== Il1r1 – Interleukin-1 receptor type 1 in Rattus norvegicus ==

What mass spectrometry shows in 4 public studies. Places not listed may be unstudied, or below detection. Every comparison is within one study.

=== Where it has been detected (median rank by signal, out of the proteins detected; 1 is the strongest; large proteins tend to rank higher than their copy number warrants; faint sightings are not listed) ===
bone marrow mesenchymal stromal cells [#4600 of 7300 (1 study)]
INS-1E cells [#5800 of 10000 (1 study)]

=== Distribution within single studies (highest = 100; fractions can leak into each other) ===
microvascular fragment spheroids 100, tumor cell spheroids 31, angiotumoroids 18

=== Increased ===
6 h after oleic acid vs before treatment, in lung tissue of rats: 2.7-fold (n=3)

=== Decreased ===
angiotumoroid (tumor cells plus microvascular fragments) vs microvascular fragment spheroid, in angiotumoroids of primary rat breast tumor cells co-cultured with adipose-derived microvascular fragments in low-attachment culture vs spheroids of rat adipose-derived microvascular fragments grown in low-attachment culture: 4.5-fold (n=4)